== DNA-directed RNA polymerase subunit alpha (rpoA), Akkermansia muciniphila [B2UL53] ==

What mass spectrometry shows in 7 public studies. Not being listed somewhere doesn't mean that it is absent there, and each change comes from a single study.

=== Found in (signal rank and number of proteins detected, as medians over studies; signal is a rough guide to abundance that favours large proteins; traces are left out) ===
• cultured cells | #120 of 1300 (5 studies, 47 to 160)
• feces (Mus musculus with Bacteroides caecimuris with Akkermansia muciniphila) | #1700 of 3900 (1 study)

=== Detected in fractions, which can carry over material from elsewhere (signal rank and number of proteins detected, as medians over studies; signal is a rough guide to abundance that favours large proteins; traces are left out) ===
• cultured cells, extracellular vesicles | #51 of 1200 (1 study)
• cultured cells, EV-free supernatant | #130 of 1000 (1 study)

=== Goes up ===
• feces of gnotobiotic mice colonized with Bacteroides caecimuris | added Akkermansia muciniphila vs Bacteroides caecimuris alone, in control mice | quantified only in wild type, +Akkermansia (n=6)
• feces of gnotobiotic mice colonized with Bacteroides caecimuris | added Akkermansia muciniphila vs Bacteroides caecimuris alone, in Hsp60-deleted mice | quantified only in Hsp60 deletion, +Akkermansia (n=6)